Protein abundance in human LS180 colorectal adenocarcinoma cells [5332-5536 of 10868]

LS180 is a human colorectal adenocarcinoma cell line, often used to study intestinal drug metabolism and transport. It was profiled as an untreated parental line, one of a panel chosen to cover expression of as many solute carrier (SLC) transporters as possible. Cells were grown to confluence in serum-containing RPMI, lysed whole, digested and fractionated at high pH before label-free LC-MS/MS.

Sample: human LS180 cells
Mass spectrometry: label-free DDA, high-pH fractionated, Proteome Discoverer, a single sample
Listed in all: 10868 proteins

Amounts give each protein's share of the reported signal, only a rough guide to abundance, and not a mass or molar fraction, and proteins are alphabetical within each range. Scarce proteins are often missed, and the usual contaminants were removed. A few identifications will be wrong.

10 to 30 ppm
symbol,description
AFF4,AF4/FMR2 family member 4
ALAS1,"5-aminolevulinate synthase, non-specific, mitochondrial"
AMOTL2,Angiomotin-like protein 2
ANXA13,Annexin A13
APOL2,Apolipoprotein L2
ARHGAP10,Rho GTPase-activating protein 10
AXIN2,Axin-2
B3GLCT,"Beta-1,3-glucosyltransferase"
BCKDK,Branched-chain alpha-ketoacid dehydrogenase kinase
BCOR,BCL-6 corepressor
BORCS5,BLOC-1-related complex subunit 5
BRAP,BRCA1-associated protein
BSDC1,BSD domain-containing protein 1
BSPRY,B box and SPRY domain-containing protein
BTN2A1,Butyrophilin subfamily 2 member A1
C15orf39,Uncharacterized protein C15orf39
C1orf226,Uncharacterized protein C1orf226
C2CD2,C2 domain-containing protein 2
CACHD1,VWFA and cache domain-containing protein 1
CASKIN2,Caskin-2
CASP8AP2,CASP8-associated protein 2
CASP9,Caspase-9
CBR3,Carbonyl reductase [NADPH] 3
CCDC90B,"Coiled-coil domain-containing protein 90B, mitochondrial"
CCND1,G1/S-specific cyclin-D1
CDC34,Ubiquitin-conjugating enzyme E2 R1
CDIPT,CDP-diacylglycerol--inositol 3-phosphatidyltransferase
CENPN,Centromere protein N
CFL2,Cofilin-2
CHPF,Chondroitin sulfate synthase 2
CMPK2,"UMP-CMP kinase 2, mitochondrial"
COMMD5,COMM domain-containing protein 5
COX11,"Cytochrome c oxidase assembly protein COX11, mitochondrial"
COX7A2L,"Cytochrome c oxidase subunit 7A2-like, mitochondrial"
CRACDL,CRACD-like protein
CREB1,Cyclic AMP-responsive element-binding protein 1
CTNNBIP1,Beta-catenin-interacting protein 1
CWC15,Spliceosome-associated protein CWC15 homolog
CXorf38,Uncharacterized protein CXorf38
DCAF16,DDB1- and CUL4-associated factor 16
DCAKD,Dephospho-CoA kinase domain-containing protein
DDR1,Epithelial discoidin domain-containing receptor 1
DHX40,Probable ATP-dependent RNA helicase DHX40
DOCK10,Dedicator of cytokinesis protein 10
ERBB3,Receptor tyrosine-protein kinase erbB-3
ERF,ETS domain-containing transcription factor ERF
ERN2,Serine/threonine-protein kinase/endoribonuclease IRE2
EYA3,Protein phosphatase EYA3
F8A1,40-kDa huntingtin-associated protein
FAM111A,Serine protease FAM111A
FAM177A1,Protein FAM177A1
FAM8A1,Protein FAM8A1
FAS,Tumor necrosis factor receptor superfamily member 6
FBXO3,F-box only protein 3
FBXW9,F-box/WD repeat-containing protein 9
GATM,"Glycine amidinotransferase, mitochondrial"
GLDC,"Glycine dehydrogenase (decarboxylating), mitochondrial"
GLTP,Glycolipid transfer protein
GPRC5C,G-protein coupled receptor family C group 5 member C
GREB1L,GREB1-like protein
GRK5,G protein-coupled receptor kinase 5
GRPEL2,"GrpE protein homolog 2, mitochondrial"
GTF2H4,General transcription factor IIH subunit 4
GTF2IRD1,General transcription factor II-I repeat domain-containing protein 1
HPDL,4-hydroxyphenylpyruvate dioxygenase-like protein
IDUA,Alpha-L-iduronidase
IFIT2,Interferon-induced protein with tetratricopeptide repeats 2
IGFBP4,Insulin-like growth factor-binding protein 4
INO80C,INO80 complex subunit C
INO80D,INO80 complex subunit D
ISCA1,"Iron-sulfur cluster assembly 1 homolog, mitochondrial"
KCNAB2,Voltage-gated potassium channel subunit beta-2
KDM5A,Lysine-specific demethylase 5A
KHDC4,KH homology domain-containing protein 4
KIAA0319L,Dyslexia-associated protein KIAA0319-like protein
KIF1A,Kinesin-like protein KIF1A
KLHDC3,Kelch domain-containing protein 3
KMT2C,Histone-lysine N-methyltransferase 2C
KYAT1,Kynurenine--oxoglutarate transaminase 1
LCP1,Plastin-2
LIME1,Lck-interacting transmembrane adapter 1
LIMK2,LIM domain kinase 2
LPGAT1,Acyl-CoA:lysophosphatidylglycerol acyltransferase 1
LRRC20,Leucine-rich repeat-containing protein 20
MARK1,Serine/threonine-protein kinase MARK1
MASTL,Serine/threonine-protein kinase greatwall
MAX,Protein max
MCUB,"Calcium uniporter regulatory subunit MCUb, mitochondrial"
ME3,"NADP-dependent malic enzyme, mitochondrial"
MELK,Maternal embryonic leucine zipper kinase
MICAL1,[F-actin]-monooxygenase MICAL1
MLLT1,Protein ENL
MMS22L,Protein MMS22-like
MOB2,MOB kinase activator 2
MPZL1,Myelin protein zero-like protein 1
MRFAP1,MORF4 family-associated protein 1
MRPL55,Large ribosomal subunit protein mL55
MSL2,E3 ubiquitin-protein ligase MSL2
MT-ND4,NADH-ubiquinone oxidoreductase chain 4
MT-ND5,NADH-ubiquinone oxidoreductase chain 5
MTX3,Metaxin-3
NADK,NAD kinase
NCBP2AS2,Protein NCBP2AS2
NDUFA1,NADH dehydrogenase [ubiquinone] 1 alpha subcomplex subunit 1
NECTIN3,Nectin-3
NEPRO,Nucleolus and neural progenitor protein
NGEF,Ephexin-1
NOPCHAP1,NOP protein chaperone 1
NOSTRIN,Nostrin
NOTCH2,Neurogenic locus notch homolog protein 2
NOX1,NADPH oxidase 1
NR2C2AP,Nuclear receptor 2C2-associated protein
NUDT15,Nucleotide triphosphate diphosphatase NUDT15
OSBPL7,Oxysterol-binding protein-related protein 7
OTUD7B,OTU domain-containing protein 7B
OTULINL,Inactive ubiquitin thioesterase OTULINL
P4HTM,Transmembrane prolyl 4-hydroxylase
PACS2,Phosphofurin acidic cluster sorting protein 2
PAK6,Serine/threonine-protein kinase PAK 6
PDZD8,PDZ domain-containing protein 8
PHACTR2,Phosphatase and actin regulator 2
PHF23,PHD finger protein 23
PHKA2,"Phosphorylase b kinase regulatory subunit alpha, liver isoform"
PIAS4,E3 SUMO-protein ligase PIAS4
PIGG,"GPI ethanolamine phosphate transferase 2, catalytic subunit"
PIK3C2B,Phosphatidylinositol 4-phosphate 3-kinase C2 domain-containing subunit beta
PISD,"Phosphatidylserine decarboxylase proenzyme, mitochondrial"
PLD1,Phospholipase D1
PLEKHM1,Pleckstrin homology domain-containing family M member 1
PNPLA2,Patatin-like phospholipase domain-containing protein 2
POLL,DNA polymerase lambda
POLR2M,DNA-directed RNA polymerase II subunit GRINL1A
PPM1H,Protein phosphatase 1H
PPP3CB,Serine/threonine-protein phosphatase 2B catalytic subunit beta isoform
PRTFDC1,Phosphoribosyltransferase domain-containing protein 1
PTP4A2,Protein tyrosine phosphatase type IVA 2
PTPRG,Receptor-type tyrosine-protein phosphatase gamma
PUSL1,tRNA pseudouridine synthase-like 1
RARS2,"Probable arginine--tRNA ligase, mitochondrial"
RASA2,Ras GTPase-activating protein 2
RB1CC1,RB1-inducible coiled-coil protein 1
RBMXL1,"RNA binding motif protein, X-linked-like-1"
RETREG3,Reticulophagy regulator 3
RFK,Riboflavin kinase
RHBDF2,Inactive rhomboid protein 2
RIOX1,Ribosomal oxygenase 1
RNASET2,Ribonuclease T2
RNPC3,RNA-binding region-containing protein 3
RPH3A,Rabphilin-3A
RRAS,Ras-related protein R-Ras
RUFY2,RUN and FYVE domain-containing protein 2
SAPCD2,Suppressor APC domain-containing protein 2
SATB1,DNA-binding protein SATB1
SELENOT,Thioredoxin reductase-like selenoprotein T
SENP8,Sentrin-specific protease 8
SH3PXD2A,SH3 and PX domain-containing protein 2A
SHB,SH2 domain-containing adapter protein B
SHROOM1,Protein Shroom1
SLC12A9,Solute carrier family 12 member 9
SLC25A29,Mitochondrial basic amino acids transporter
SLC2A6,"Solute carrier family 2, facilitated glucose transporter member 6"
SLC39A6,Zinc transporter ZIP6
SLC4A7,Sodium bicarbonate cotransporter 3
SLIT2,Slit homolog 2 protein
SMAD5,Mothers against decapentaplegic homolog 5
SNX7,Sorting nexin-7
SOWAHC,Ankyrin repeat domain-containing protein SOWAHC
SPART,Spartin
SRR,Serine racemase
SSX2IP,Afadin- and alpha-actinin-binding protein
ST7,Suppressor of tumorigenicity 7 protein
STAMBPL1,AMSH-like protease
STOM,Stomatin
STX10,Syntaxin-10
SYNJ1,Synaptojanin-1
TANC2,Protein TANC2
TANGO6,Transport and Golgi organization protein 6 homolog
TEX2,Testis-expressed protein 2
TGFBRAP1,Transforming growth factor-beta receptor-associated protein 1
TMX4,Thioredoxin-related transmembrane protein 4
TOMM6,Mitochondrial import receptor subunit TOM6 homolog
TRAPPC4,Trafficking protein particle complex subunit 4
TRIM14,Tripartite motif-containing protein 14
TRMT61B,"tRNA (adenine(58)-N(1))-methyltransferase, mitochondrial"
TSPAN15,Tetraspanin-15
TTC17,Tetratricopeptide repeat protein 17
TTC33,Tetratricopeptide repeat protein 33
UBL7,Ubiquitin-like protein 7
UBN2,Ubinuclein-2
UCK2,Uridine-cytidine kinase 2
UPP1,Uridine phosphorylase 1
USP4,Ubiquitin carboxyl-terminal hydrolase 4
VKORC1,Vitamin K epoxide reductase complex subunit 1
VPS8,Vacuolar protein sorting-associated protein 8 homolog
WDR41,WD repeat-containing protein 41
WNK2,Serine/threonine-protein kinase WNK2
YIF1B,Protein YIF1B
YIPF6,Protein YIPF6
ZC3H3,Zinc finger CCCH domain-containing protein 3
ZFC3H1,Zinc finger C3H1 domain-containing protein
ZNF460,Zinc finger protein 460
ZNF516,Zinc finger protein 516
ZNHIT6,Box C/D snoRNA protein 1
ZWILCH,Protein zwilch homolog
ZWINT,Outer kinetochore KNL1 complex subunit ZWINT